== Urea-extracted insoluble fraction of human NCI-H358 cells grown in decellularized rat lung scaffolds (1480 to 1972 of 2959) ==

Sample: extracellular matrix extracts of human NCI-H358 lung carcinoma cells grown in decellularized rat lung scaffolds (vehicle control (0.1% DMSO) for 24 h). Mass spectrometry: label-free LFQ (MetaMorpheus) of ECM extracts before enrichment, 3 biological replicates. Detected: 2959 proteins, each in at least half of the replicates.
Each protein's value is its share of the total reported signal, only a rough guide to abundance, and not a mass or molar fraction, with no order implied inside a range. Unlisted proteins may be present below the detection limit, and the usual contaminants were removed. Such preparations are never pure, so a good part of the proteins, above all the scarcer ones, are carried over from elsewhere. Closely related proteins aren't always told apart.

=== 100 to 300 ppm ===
  ACTR1A [P61163] — usual location: cytoplasm and cytoskeleton
  ADAM10 [O14672] — usual location: cell membrane and Golgi
  ADGRE5 [P48960] — usual location: cell membrane and secreted
  AIP [O00170] — usual location: cytoplasm
  AKR7A2 [O43488] — usual location: mitochondrion and Golgi
  ALDH9A1 [P49189] — usual location: cytoplasm and cytosol
  APLP2 [Q06481] — usual location: cell membrane and nucleus
  ARF4 [P18085] — usual location: Golgi and membrane
  ARG1 [P05089] — usual location: cytoplasm and cytoplasmic granule
  ARMC10 [Q8N2F6] — usual location: endoplasmic reticulum and mitochondrion
  Arrb1 [P29066] from Rattus norvegicus — usual location: cytoplasm and nucleus
  ASNS [P08243]
  ATP5MK [Q96IX5] — usual location: mitochondrion
  ATP6V1C1 [P21283] — usual location: cytoplasmic vesicle and secretory vesicle
  BASP1 [P80723] — usual location: cell membrane and cell projection
  BYSL [Q13895] — usual location: cytoplasm and nucleus
  CBX1 [P83916] — usual location: nucleus
  Cd47 [P97829] from Rattus norvegicus — usual location: cell membrane
  CDCP1 [Q9H5V8] — usual location: cell membrane and secreted
  CFL2 [Q9Y281] — usual location: nucleus and cytoplasm
  CHMP7 [Q8WUX9] — usual location: cytoplasm and nucleus
  Ckmt2 [P09605] from Rattus norvegicus — usual location: mitochondrion
  CLPX [O76031] — usual location: mitochondrion
  COL1A2 [P08123] — usual location: secreted and extracellular space
  CRYAB [P02511] — usual location: cytoplasm and nucleus
  CRYBG1 [Q9Y4K1]
  Cwc15 [Q5BJP2] from Rattus norvegicus — usual location: nucleus
  DCXR [Q7Z4W1] — usual location: membrane
  DDX41 [Q9UJV9] — usual location: nucleus and cytoplasm
  DHCR7 [Q9UBM7] — usual location: endoplasmic reticulum
  DNAJB6 [O75190] — usual location: cytoplasm and perinuclear region
  Dpep1 [P31430] from Rattus norvegicus — usual location: apical cell membrane and cell projection
  EIF2B2 [P49770] — usual location: cytoplasm and cytosol
  ELOB [Q15370] — usual location: nucleus
  EMC4 [Q5J8M3] — usual location: endoplasmic reticulum
  EMC8 [O43402] — usual location: endoplasmic reticulum
  ESYT2 [A0FGR8] — usual location: cell membrane and endoplasmic reticulum
  EXD2 [Q9NVH0] — usual location: mitochondrion and nucleus
  FABP5 [Q01469] — usual location: cytoplasm and nucleus
  FUNDC2 [Q9BWH2] — usual location: mitochondrion and nucleus
  Ggh [Q62867] from Rattus norvegicus — usual location: secreted and extracellular space
  GLB1 [P16278] — usual location: lysosome and cytoplasm
  GNA13 [Q14344] — usual location: cell membrane and melanosome
  GNAQ [P50148] — usual location: cell membrane and Golgi
  GNG12 [Q9UBI6] — usual location: cell membrane
  GNG5 [P63218] — usual location: cell membrane
  GOLGA2 [Q08379] — usual location: Golgi and endoplasmic reticulum
  GPRC5A [Q8NFJ5] — usual location: cell membrane and cytoplasmic vesicle membrane
  GRB2 [P62993] — usual location: nucleus and cytoplasm
  H1-10 [Q92522] — usual location: nucleus and chromosome
  H1-2 [P16403] — usual location: nucleus and chromosome
  H2BC1 [Q96A08] — usual location: nucleus and chromosome
  HADH [Q16836] — usual location: mitochondrion
  HMGA1 [P17096] — usual location: nucleus and chromosome
  HMGCL [P35914] — usual location: mitochondrion and peroxisome
  HNRNPH2 [P55795] — usual location: nucleus and nucleoplasm
  IGBP1 [P78318] — usual location: cytoplasm
  IGF1R [P08069] — usual location: cell membrane
  KDM1A [O60341] — usual location: nucleus and chromosome
  LAMTOR2 [Q9Y2Q5] — usual location: late endosome membrane and lysosome
  LDHA [P00338] — usual location: cytoplasm
  LDHB [P07195] — usual location: cytoplasm and mitochondrion
  LSM12 [Q3MHD2] — usual location: cytoplasm
  LUC7L2 [Q9Y383] — usual location: nucleus and nucleoplasm
  MAN1A1 [P33908] — usual location: Golgi
  MAN1B1 [Q9UKM7] — usual location: endoplasmic reticulum
  MAPK13 [O15264]
  MARCKSL1 [P49006] — usual location: cytoplasm and cytoskeleton
  MCCC2 [Q9HCC0] — usual location: mitochondrion
  MDH2 [P40926] — usual location: mitochondrion
  MGAT1 [P26572] — usual location: Golgi and cytoplasm
  MGST2 [Q99735] — usual location: endoplasmic reticulum and microsome membrane
  MME [P08473] — usual location: cell membrane
  MMGT1 [Q8N4V1] — usual location: endoplasmic reticulum and Golgi
  MRPL13 [Q9BYD1] — usual location: mitochondrion
  MRPL16 [Q9NX20] — usual location: mitochondrion
  MRPL45 [Q9BRJ2] — usual location: mitochondrion
  MRPS23 [Q9Y3D9] — usual location: mitochondrion
  MRPS7 [Q9Y2R9] — usual location: mitochondrion
  MYBBP1A [Q9BQG0] — usual location: cytoplasm and nucleus
  MYD88 [Q99836] — usual location: cytoplasm and nucleus
  MYG1 [Q9HB07] — usual location: nucleus and nucleoplasm
  MYH7B [A7E2Y1] — usual location: membrane
  NDUFB2 [O95178] — usual location: mitochondrion
  NDUFB3 [O43676] — usual location: mitochondrion
  NDUFB6 [O95139] — usual location: mitochondrion
  NDUFV2 [P19404] — usual location: mitochondrion
  NECAP2 [Q9NVZ3] — usual location: cytoplasmic vesicle and clathrin-coated vesicle membrane
  NUP107 [P57740] — usual location: nucleus and nuclear pore complex
  NXF1 [Q9UBU9] — usual location: nucleus and nucleoplasm
  OCLN [Q16625] — usual location: cell membrane and cell junction
  Olfml1 [Q66H86] from Rattus norvegicus — usual location: secreted
  ORMDL1 [Q9P0S3] — usual location: endoplasmic reticulum
  PC [P11498] — usual location: mitochondrion
  Pdia4 [P38659] from Rattus norvegicus — usual location: endoplasmic reticulum and melanosome
  PDK3 [Q15120] — usual location: mitochondrion
  PEAK1 [Q9H792] — usual location: cytoplasm and cytoskeleton
  PEX11B [O96011] — usual location: peroxisome
  Pgk1 [P16617] from Rattus norvegicus — usual location: cytoplasm and cytosol
  PLS3 [P13797] — usual location: cytoplasm
  Polr2e [B0BNE2] from Rattus norvegicus — usual location: nucleus and nucleolus
  PRDX3 [P30048] — usual location: mitochondrion and cytoplasm
  Prkar1a [P09456] from Rattus norvegicus — usual location: cell membrane
  PRRC1 [Q96M27] — usual location: Golgi and cytoplasm
  PSMA4 [P25789] — usual location: cytoplasm and nucleus
  PTPA [Q15257] — usual location: cytoplasm and nucleus
  RBM12 [Q9NTZ6] — usual location: nucleus
  Rbm8a [Q27W01] from Rattus norvegicus — usual location: nucleus and cytoplasm
  RNF213 [Q63HN8] — usual location: cytoplasm and cytosol
  RPL29 [P47914] — usual location: cytoplasm
  RPL7L1 [Q6DKI1]
  RPS15 [P62841] — usual location: cytoplasm
  RSU1 [Q15404]
  S100A4 [P26447] — usual location: secreted and nucleus
  SEC24C [P53992] — usual location: cytoplasmic vesicle and copii-coated vesicle membrane
  SEC62 [Q99442] — usual location: endoplasmic reticulum
  SGPL1 [O95470] — usual location: endoplasmic reticulum
  SKP1 [P63208]
  SLC16A3 [O15427] — usual location: cell membrane and basolateral cell membrane
  SORD [Q00796] — usual location: mitochondrion and cell projection
  Ssrp1 [Q04931] from Rattus norvegicus — usual location: nucleus and chromosome
  STAT3 [P40763] — usual location: cytoplasm and nucleus
  STX12 [Q86Y82] — usual location: endosome membrane and Golgi
  Tes [Q2LAP6] from Rattus norvegicus — usual location: cytoplasm and cell junction
  TM9SF3 [Q9HD45] — usual location: membrane
  Tmco1 [Q5I0H4] from Rattus norvegicus — usual location: endoplasmic reticulum and Golgi
  TMED2 [Q15363] — usual location: cytoplasmic vesicle membrane and cytoplasmic vesicle
  TNKS1BP1 [Q9C0C2] — usual location: nucleus and cytoplasm
  TPI1 [P60174] — usual location: cytoplasm
  TRIP11 [Q15643] — usual location: Golgi and cytoplasm
  TUBAL3 [A6NHL2] — usual location: cytoplasm and cytoskeleton
  TUBB1 [Q9H4B7] — usual location: cytoplasm and cytoskeleton
  Tubb2a [P85108] from Rattus norvegicus — usual location: cytoplasm and cytoskeleton
  U2SURP [O15042] — usual location: nucleus
  UBE2G2 [P60604] — usual location: endoplasmic reticulum and lipid droplet
  Ube2z [Q3B7D1] from Rattus norvegicus — usual location: cytoplasm and nucleus
  UBXN4 [Q92575] — usual location: endoplasmic reticulum and nucleus
  UCK2 [Q9BZX2]
  VBP1 [P61758] — usual location: cytoplasm and nucleus
  VWF [P04275] — usual location: secreted and extracellular space
  WDR12 [Q9GZL7] — usual location: nucleus and nucleolus
  WDR74 [Q6RFH5] — usual location: nucleus and nucleolus
  WDR77 [Q9BQA1] — usual location: nucleus and cytoplasm
  WDR82 [Q6UXN9] — usual location: nucleus and chromosome
  YARS1 [P54577] — usual location: cytoplasm and nucleus

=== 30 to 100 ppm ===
  A1m [Q63041] from Rattus norvegicus — usual location: secreted
  ABHD10 [Q9NUJ1] — usual location: mitochondrion
  Acaa2 [P13437] from Rattus norvegicus — usual location: mitochondrion
  ACIN1 [Q9UKV3] — usual location: nucleus and nucleoplasm
  ACOT1 [Q86TX2] — usual location: cytoplasm and cytosol
  Acsl4 [O35547] from Rattus norvegicus — usual location: mitochondrion and peroxisome
  ADAM15 [Q13444] — usual location: endomembrane system and cell junction
  ADAM9 [Q13443] — usual location: cell membrane and secreted
  ADRM1 [Q16186] — usual location: cytoplasm and nucleus
  ADSS2 [P30520] — usual location: cytoplasm and mitochondrion
  AIMP2 [Q13155] — usual location: cytoplasm and cytosol
  Akr1b1 [P07943] from Rattus norvegicus — usual location: cytoplasm
  Aldh2 [P11884] from Rattus norvegicus — usual location: mitochondrion
  ANP32A [P39687] — usual location: nucleus and cytoplasm
  ANP32B [Q92688] — usual location: nucleus and cytoplasm
  AP1S1 [P61966] — usual location: Golgi and cytoplasmic vesicle membrane
  AP3M1 [Q9Y2T2] — usual location: Golgi and cytoplasmic vesicle membrane
  APOO [Q9BUR5] — usual location: mitochondrion and secreted
  APPL1 [Q9UKG1] — usual location: early endosome membrane and nucleus
  ARL6IP1 [Q15041] — usual location: endomembrane system and endoplasmic reticulum
  Arl8b [Q66HA6] from Rattus norvegicus — usual location: late endosome membrane and lysosome
  ARPC2 [O15144] — usual location: cytoplasm and cytoskeleton
  ATP13A1 [Q9HD20] — usual location: endoplasmic reticulum
  ATP2B4 [P23634] — usual location: cell membrane and cell projection
  ATP5F1D [P30049] — usual location: mitochondrion
  ATP5ME [P56385] — usual location: mitochondrion
  Atp6v0a1 [P25286] from Rattus norvegicus — usual location: cytoplasmic vesicle and clathrin-coated vesicle membrane
  ATP6V1B2 [P21281] — usual location: apical cell membrane and melanosome
  ATP6V1D [Q9Y5K8] — usual location: membrane and cytoplasmic vesicle
  ATXN10 [Q9UBB4] — usual location: cytoplasm and perinuclear region
  Bcl2l1 [P53563] from Rattus norvegicus — usual location: mitochondrion and cytoplasmic vesicle
  BCL2L13 [Q9BXK5] — usual location: mitochondrion and nucleus
  BCLAF1 [Q9NYF8] — usual location: cytoplasm and nucleus
  Bhmt [O09171] from Rattus norvegicus — usual location: cytoplasm and cytosol
  BID [P55957] — usual location: cytoplasm and mitochondrion
  BLVRA [P53004] — usual location: cytoplasm and cytosol
  BLVRB [P30043] — usual location: cytoplasm
  BRI3BP [Q8WY22] — usual location: mitochondrion
  C4A [P0C0L4] — usual location: secreted and synapse
  CACNA2D1 [P54289] — usual location: membrane and cell membrane
  CAPS [Q13938] — usual location: cytoplasm
  CARM1 [Q86X55] — usual location: nucleus and cytoplasm
  CAVIN3 [Q969G5] — usual location: cytoplasm and membrane
  CCDC22 [O60826] — usual location: endosome and cytoplasm
  Cd36 [Q07969] from Rattus norvegicus — usual location: cell membrane and membrane raft
  CD59 [P13987] — usual location: cell membrane and secreted
  CDK9 [P50750] — usual location: nucleus and cytoplasm
  CENPB [P07199] — usual location: nucleus and chromosome
  CEP170B [Q9Y4F5] — usual location: cytoplasm and cytoskeleton
  CEP85 [Q6P2H3] — usual location: cytoplasm and cytoskeleton
  CFH [P08603] — usual location: secreted
  CHCHD6 [Q9BRQ6] — usual location: mitochondrion
  Chd5 [D3ZD32] from Rattus norvegicus — usual location: nucleus and chromosome
  CHMP4A [Q9BY43] — usual location: cytoplasmic vesicle membrane and late endosome membrane
  CHTOP [Q9Y3Y2] — usual location: nucleus and nucleolus
  CLASP1 [Q7Z460] — usual location: cytoplasm and cytoskeleton
  CLNS1A [P54105] — usual location: cytoplasm and cytosol
  CLPB [Q9H078] — usual location: mitochondrion
  CNDP2 [Q96KP4] — usual location: cytoplasm
  COL14A1 [Q05707] — usual location: secreted and extracellular space
  COPS5 [Q92905] — usual location: cytoplasm and cytosol
  Cpa3 [P21961] from Rattus norvegicus — usual location: cytoplasmic vesicle and secretory vesicle
  CPSF2 [Q9P2I0] — usual location: nucleus
  CPSF6 [Q16630] — usual location: nucleus and nucleoplasm
  CRIP2 [P52943]
  CSNK2A2 [P19784] — usual location: nucleus and cytoplasm
  CSNK2B [P67870] — usual location: nucleus
  CSTB [P04080] — usual location: cytoplasm and nucleus
  Cthrc1 [Q8CG08] from Rattus norvegicus — usual location: secreted and extracellular space
  CTNNBL1 [Q8WYA6] — usual location: nucleus and cytoplasm
  CUL5 [Q93034] — usual location: nucleus
  CXorf38 [Q8TB03]
  DAP3 [P51398] — usual location: mitochondrion
  DAZAP1 [Q96EP5] — usual location: cytoplasm and nucleus
  DBN1 [Q16643] — usual location: cytoplasm and cell projection
  DCAF13 [Q9NV06] — usual location: nucleus and nucleolus
  DCN [P07585] — usual location: secreted and extracellular space
  DDI2 [Q5TDH0] — usual location: cytoplasm and cytosol
  DDX10 [Q13206] — usual location: cytoplasm and nucleus
  DDX20 [Q9UHI6] — usual location: cytoplasm and nucleus
  DDX3Y [O15523] — usual location: cytoplasm and nucleus
  DERL1 [Q9BUN8] — usual location: endoplasmic reticulum
  DHODH [Q02127] — usual location: mitochondrion
  DLD [P09622] — usual location: mitochondrion and nucleus
  Dlst [Q01205] from Rattus norvegicus — usual location: mitochondrion and nucleus
  DNAJA4 [Q8WW22] — usual location: membrane
  DNAJC10 [Q8IXB1] — usual location: endoplasmic reticulum
  DNTTIP1 [Q9H147] — usual location: nucleus
  Drap1 [A0JPP1] from Rattus norvegicus — usual location: nucleus
  Dync1h1 [P38650] from Rattus norvegicus — usual location: cytoplasm and cytoskeleton
  ECI1 [P42126] — usual location: mitochondrion
  EFEMP1 [Q12805] — usual location: secreted and extracellular space
  EMC6 [Q9BV81] — usual location: endoplasmic reticulum
  EML4 [Q9HC35] — usual location: cytoplasm and cytoskeleton
  ENOPH1 [Q9UHY7] — usual location: cytoplasm and nucleus
  ERG28 [Q9UKR5] — usual location: endoplasmic reticulum
  ERLIN1 [O75477] — usual location: endoplasmic reticulum
  EXOSC4 [Q9NPD3] — usual location: cytoplasm and nucleus
  FAM114A1 [Q8IWE2] — usual location: cytoplasm
  FAM50A [Q14320] — usual location: nucleus
  FAM98B [Q52LJ0] — usual location: nucleus and cytoplasm
  FBLN5 [Q9UBX5] — usual location: secreted and extracellular space
  FIS1 [Q9Y3D6] — usual location: mitochondrion and peroxisome
  FKBP3 [Q00688] — usual location: nucleus
  Flnc [D3ZHA0] from Rattus norvegicus — usual location: cytoplasm and membrane
  FMR1 [Q06787] — usual location: cytoplasm and cytoplasmic ribonucleoprotein granule
  FOXK1 [P85037] — usual location: nucleus and cytoplasm
  FRYL [O94915]
  GALNT3 [Q14435] — usual location: Golgi
  GATAD2A [Q86YP4] — usual location: nucleus and chromosome
  GBE1 [Q04446]
  GCA [P28676] — usual location: cytoplasm and cytoplasmic granule membrane
  GCLM [P48507]
  GDAP1 [Q8TB36] — usual location: mitochondrion and cytoplasm
  GDI1 [P31150] — usual location: cytoplasm and Golgi
  GDI2 [P50395] — usual location: cytoplasm and membrane
  GGT1 [P19440] — usual location: cell membrane
  Glg1 [Q62638] from Rattus norvegicus — usual location: Golgi and cytoplasm
  GMPS [P49915] — usual location: cytoplasm and cytosol
  GNL1 [P36915]
  GNL3 [Q9BVP2] — usual location: nucleus and nucleolus
  GOLGA3 [Q08378] — usual location: cytoplasm and Golgi
  GOT2 [P00505] — usual location: mitochondrion and cell membrane
  GPN1 [Q9HCN4] — usual location: cytoplasm and nucleus
  GPX8 [Q8TED1] — usual location: membrane
  GRWD1 [Q9BQ67] — usual location: nucleus and nucleolus
  Gsn [Q68FP1] from Rattus norvegicus — usual location: secreted and cytoplasm
  GSR [P00390] — usual location: mitochondrion and cytoplasm
  GTF2B [Q00403] — usual location: nucleus and chromosome
  GTF3C5 [Q9Y5Q8] — usual location: nucleus
  GUK1 [Q16774] — usual location: photoreceptor inner segment and cytoplasm
  H1-3 [P16402] — usual location: nucleus and chromosome
  H2BC21 [Q16778] — usual location: nucleus and chromosome
  H3-3A [P84243] — usual location: nucleus and chromosome
  Hadh [Q9WVK7] from Rattus norvegicus — usual location: mitochondrion
  Hcfc1 [D3ZN95] from Rattus norvegicus — usual location: cytoplasm and nucleus
  HDAC1 [Q13547] — usual location: nucleus
  HEXB [P07686] — usual location: lysosome and cytoplasmic vesicle
  HMBS [P08397] — usual location: cytoplasm and cytosol
  HMGB1 [P09429] — usual location: nucleus and chromosome
  HMGB3 [O15347] — usual location: nucleus and chromosome
  Hnrnpc [G3V9R8] from Rattus norvegicus — usual location: nucleus
  HOOK1 [Q9UJC3] — usual location: cytoplasm and cytoskeleton
  HS2ST1 [Q7LGA3] — usual location: Golgi
  HSD17B11 [Q8NBQ5] — usual location: endoplasmic reticulum and lipid droplet
  Hsp90ab1 [P34058] from Rattus norvegicus — usual location: cytoplasm and melanosome
  HSPA1L [P34931]
  HTATIP2 [Q9BUP3] — usual location: cytoplasm
  ICAM1 [P05362] — usual location: membrane
  IDH1 [O75874] — usual location: cytoplasm and cytosol
  IDH2 [P48735] — usual location: mitochondrion
  IFT81 [Q8WYA0] — usual location: cell projection and cilium
  IGSF8 [Q969P0] — usual location: cell membrane
  ITGA8 [P53708] — usual location: membrane and cell membrane
  KIDINS220 [Q9ULH0] — usual location: membrane and late endosome
  KPNA4 [O00629] — usual location: cytoplasm and nucleus
  KPNA6 [O60684]
  L2HGDH [Q9H9P8] — usual location: mitochondrion
  LNPEP [Q9UIQ6] — usual location: cell membrane and secreted
  LPCAT4 [Q643R3] — usual location: endoplasmic reticulum
  LRATD2 [Q96KN1]
  Lrp1 [G3V928] from Rattus norvegicus — usual location: cell membrane and membrane
  MANF [P55145] — usual location: secreted and endoplasmic reticulum
  MAP1LC3B2 [A6NCE7] — usual location: cytoplasmic vesicle and autophagosome membrane
  MAP7D2 [Q96T17] — usual location: cytoplasm and cytoskeleton
  Mapk8ip3 [E9PSK7] from Rattus norvegicus — usual location: cytoplasm and Golgi
  MBOAT7 [Q96N66] — usual location: endoplasmic reticulum
  MDC1 [Q14676] — usual location: nucleus and chromosome
  METAP1 [P53582] — usual location: cytoplasm
  MFN2 [O95140] — usual location: mitochondrion
  MFSD10 [Q14728] — usual location: nucleus and cell membrane
  MGAT2 [Q10469] — usual location: Golgi
  MGST3 [O14880] — usual location: mitochondrion
  MIA2 [Q96PC5] — usual location: endoplasmic reticulum
  MICOS13 [Q5XKP0] — usual location: mitochondrion
  Mink1 [F1LP90] from Rattus norvegicus — usual location: cytoplasm and postsynaptic density
  MOB3A [Q96BX8]
  MORC2 [Q9Y6X9] — usual location: nucleus and cytoplasm
  MRI1 [Q9BV20] — usual location: nucleus and cytoplasm
  MRPL17 [Q9NRX2] — usual location: mitochondrion
  MRPL19 [P49406] — usual location: mitochondrion
  Mrpl22 [P0C2C0] from Rattus norvegicus — usual location: mitochondrion
  MRPL37 [Q9BZE1] — usual location: mitochondrion
  MRPL39 [Q9NYK5] — usual location: mitochondrion
  MRPL41 [Q8IXM3] — usual location: mitochondrion
  MRPL44 [Q9H9J2] — usual location: mitochondrion
  MRPS22 [P82650] — usual location: mitochondrion
  MRPS26 [Q9BYN8] — usual location: mitochondrion
  MSH2 [P43246] — usual location: nucleus and chromosome
  MTA2 [O94776] — usual location: nucleus
  MTHFD1L [Q6UB35] — usual location: mitochondrion
  MUC16 [Q8WXI7] — usual location: cell membrane and secreted
  MYADM [Q96S97] — usual location: membrane
  Myh6 [P02563] from Rattus norvegicus — usual location: cytoplasm and myofibril
  NANS [Q9NR45]
  NARS1 [O43776] — usual location: cytoplasm
  NCOA5 [Q9HCD5] — usual location: nucleus
  NDC1 [Q9BTX1] — usual location: nucleus and nuclear pore complex
  NDUFA11 [Q86Y39] — usual location: mitochondrion
  NDUFA5 [Q16718] — usual location: mitochondrion
  NDUFA7 [O95182] — usual location: mitochondrion
  NDUFB11 [Q9NX14] — usual location: mitochondrion
  NDUFS4 [O43181] — usual location: mitochondrion
  NEB [P20929] — usual location: cytoplasm and myofibril
  NELFA [Q9H3P2] — usual location: nucleus
  NHP2 [Q9NX24] — usual location: nucleus and nucleolus
  NOLC1 [Q14978] — usual location: nucleus and nucleolus
  NPC2 [P61916] — usual location: secreted and endoplasmic reticulum
  NTPCR [Q9BSD7]
  NUBP2 [Q9Y5Y2] — usual location: nucleus and cytoplasm
  NUBPL [Q8TB37] — usual location: mitochondrion
  NUP35 [Q8NFH5] — usual location: nucleus and nuclear pore complex
  Olfml3 [B0BNI5] from Rattus norvegicus — usual location: secreted
  PACSIN3 [Q9UKS6] — usual location: cytoplasm and cell membrane
  Pafah1b2 [O35264] from Rattus norvegicus — usual location: cytoplasm
  PAK4 [O96013] — usual location: cytoplasm
  PARK7 [Q99497] — usual location: cell membrane and cytoplasm
  PDCD11 [Q14690] — usual location: nucleus and nucleolus
  Pdlim5 [Q62920] from Rattus norvegicus — usual location: postsynaptic density and presynapse
  PEX13 [Q92968] — usual location: peroxisome
  Pgm1 [P38652] from Rattus norvegicus — usual location: cytoplasm
  PGM2L1 [Q6PCE3] — usual location: cytoplasm and cytosol
  PIGG [Q5H8A4] — usual location: endoplasmic reticulum
  PIP4K2A [P48426] — usual location: cell membrane and nucleus
  PKN2 [Q16513] — usual location: cytoplasm and nucleus
  PLOD2 [O00469] — usual location: rough endoplasmic reticulum membrane
  POLDIP3 [Q9BY77] — usual location: nucleus and cytoplasm
  Pole3 [Q642A5] from Rattus norvegicus — usual location: nucleus
  POLR2A [P24928] — usual location: nucleus and cytoplasm
  PON2 [Q15165] — usual location: membrane
  PPAT [Q06203]
  PRPF31 [Q8WWY3] — usual location: nucleus and cajal body
  PRPF4 [O43172] — usual location: nucleus
  Prps2 [P09330] from Rattus norvegicus
  PSAT1 [Q9Y617]
  PSMA3 [P25788] — usual location: cytoplasm and nucleus
  PSMA8 [Q8TAA3] — usual location: nucleus
  PSMD14 [O00487]
  PTK7 [Q13308] — usual location: membrane and cell junction
  PTMA [P06454] — usual location: nucleus
  PTPN23 [Q9H3S7] — usual location: nucleus and cytoplasm
  PTPRF [P10586] — usual location: membrane
  PTPRJ [Q12913] — usual location: cell membrane and cell projection
  Rab13 [P35286] from Rattus norvegicus — usual location: cell membrane and cytoplasmic vesicle membrane
  RAB6D [Q53S08]
  RAF1 [P04049] — usual location: cytoplasm and cell membrane
  RAI14 [Q9P0K7] — usual location: cytoplasm and cytoskeleton
  RAP1GDS1 [P52306] — usual location: cytoplasm and cytosol
  RASA1 [P20936] — usual location: cytoplasm
  RBBP7 [Q16576] — usual location: nucleus
  Rbfox2 [A1A5R1] from Rattus norvegicus — usual location: nucleus and cytoplasm
  RBM10 [P98175] — usual location: nucleus
  RDH13 [Q8NBN7] — usual location: mitochondrion
  RELA [Q04206] — usual location: nucleus and cytoplasm
  RER1 [O15258] — usual location: Golgi
  RFC1 [P35251] — usual location: nucleus
  RFC5 [P40937] — usual location: nucleus
  RHOC [P08134] — usual location: cell membrane and cleavage furrow
  RHOT1 [Q8IXI2] — usual location: mitochondrion
  RING1 [Q06587] — usual location: nucleus
  RMND1 [Q9NWS8] — usual location: mitochondrion
  RPL37A [P61513] — usual location: cytoplasm
  RPSA [P08865] — usual location: cell membrane and cytoplasm
  RRM2 [P31350] — usual location: cytoplasm and nucleus
  RTRAF [Q9Y224] — usual location: nucleus and cytoplasm
  S100A2 [P29034]
  Samm50 [Q6AXV4] from Rattus norvegicus — usual location: mitochondrion and cytoplasm
  SAP18 [O00422] — usual location: nucleus and cytoplasm
  SARNP [P82979] — usual location: nucleus
  SARS1 [P49591] — usual location: cytoplasm and nucleus
  SCO1 [O75880] — usual location: mitochondrion
  SDK1 [Q7Z5N4] — usual location: cell membrane and synapse
  SDR16C5 [Q8N3Y7] — usual location: endoplasmic reticulum
  SEC13 [P55735] — usual location: cytoplasmic vesicle and copii-coated vesicle membrane
  SEMA4B [Q9NPR2] — usual location: membrane
  Septin11 [B3GNI6] from Rattus norvegicus — usual location: cytoplasm and cytoskeleton
  SERPINE2 [P07093] — usual location: secreted and extracellular space
  SET [Q01105] — usual location: cytoplasm and cytosol
  SF3B6 [Q9Y3B4] — usual location: nucleus
  Sftpa1 [P08427] from Rattus norvegicus — usual location: secreted and extracellular space
  SHC1 [P29353] — usual location: cytoplasm and cell junction
  SLC12A2 [P55011] — usual location: basolateral cell membrane
  SLC25A12 [O75746] — usual location: mitochondrion
  Slc25a25 [Q8K3P6] from Rattus norvegicus — usual location: mitochondrion
  SLC27A4 [Q6P1M0] — usual location: endoplasmic reticulum
  SMAD3 [P84022] — usual location: cytoplasm and nucleus
  SMG7 [Q92540] — usual location: cytoplasm and nucleus
  SNCG [O76070] — usual location: cytoplasm and perinuclear region
  SNRPB2 [P08579] — usual location: nucleus
  SNRPF [P62306] — usual location: cytoplasm and cytosol
  Snx15 [Q4V896] from Rattus norvegicus — usual location: cytoplasm and membrane
  SNX4 [O95219] — usual location: early endosome membrane
  SNX5 [Q9Y5X3] — usual location: endosome and early endosome
  SP100 [P23497] — usual location: nucleus and pml body
  SPTBN4 [Q9H254] — usual location: cytoplasm and cytoskeleton
  SRP9 [P49458] — usual location: cytoplasm
  SRPX [P78539] — usual location: cell surface
  SRSF2 [Q01130] — usual location: nucleus and nucleoplasm
  SRSF6 [Q13247] — usual location: nucleus
  ST14 [Q9Y5Y6] — usual location: membrane
  ST3GAL4 [Q11206] — usual location: Golgi and secreted
  STAG2 [Q8N3U4] — usual location: nucleus and chromosome
  STARD9 [Q9P2P6] — usual location: cytoplasm and cytoskeleton
  STK26 [Q9P289] — usual location: cytoplasm and Golgi
  Strn3 [P58405] from Rattus norvegicus — usual location: cytoplasm and membrane
  STUB1 [Q9UNE7] — usual location: cytoplasm and nucleus
  Stx5 [Q08851] from Rattus norvegicus — usual location: endoplasmic reticulum and Golgi
  STX6 [O43752] — usual location: Golgi and recycling endosome membrane
  STX7 [O15400] — usual location: early endosome membrane
  SUB1 [P53999] — usual location: nucleus
  SUCLG1 [P53597] — usual location: mitochondrion
  SULT1A3 [P0DMM9] — usual location: cytoplasm
  SUMO1 [P63165] — usual location: nucleus and cytoplasm
  TAF15 [Q92804] — usual location: nucleus and cytoplasm
  TAP1 [Q03518] — usual location: endoplasmic reticulum
  TBC1D1 [Q86TI0] — usual location: nucleus
  TCIRG1 [Q13488] — usual location: membrane
  TIAL1 [Q01085] — usual location: nucleus and cytoplasm
  TLE3 [Q04726] — usual location: nucleus
  TMEM11 [P17152] — usual location: mitochondrion
  TMEM165 [Q9HC07] — usual location: Golgi
  TMEM214 [Q6NUQ4] — usual location: endoplasmic reticulum
  Tmem230 [Q5BJP5] from Rattus norvegicus — usual location: membrane and cytoplasmic vesicle
  TMEM30A [Q9NV96] — usual location: membrane and cell membrane
  TNPO3 [Q9Y5L0] — usual location: nucleus and cytoplasm
  TP53BP1 [Q12888] — usual location: nucleus and chromosome
  TRA2A [Q13595] — usual location: nucleus
  TRAM1 [Q15629] — usual location: endoplasmic reticulum
  TRIM26 [Q12899] — usual location: cytoplasm and nucleus
  TRIOBP [Q9H2D6] — usual location: nucleus and cytoplasm
  TSPO [P30536] — usual location: mitochondrion
  TTC4 [O95801] — usual location: nucleus and nucleoplasm
  U2AF1 [Q01081] — usual location: nucleus
  Uba52 [P62986] from Rattus norvegicus — usual location: cytoplasm and nucleus
  UBE3A [Q05086] — usual location: cytoplasm and nucleus
  UBTF [P17480] — usual location: nucleus and nucleolus
  UCHL3 [P15374] — usual location: cytoplasm
  UNC13D [Q70J99] — usual location: cytoplasm and membrane
  USP36 [Q9P275] — usual location: nucleus and nucleolus
  USP9X [Q93008] — usual location: cytoplasm and cytosol
  UTRN [P46939] — usual location: postsynaptic cell membrane and cytoplasm
  VTA1 [Q9NP79] — usual location: cytoplasm and endosome membrane
  VTI1B [Q9UEU0] — usual location: early endosome membrane and late endosome membrane
  WDR5 [P61964] — usual location: nucleus
  XPO5 [Q9HAV4] — usual location: nucleus and cytoplasm
  YKT6 [O15498] — usual location: cytoplasm and cytosol
  YLPM1 [P49750] — usual location: nucleus
  ZPR1 [O75312] — usual location: nucleus and nucleolus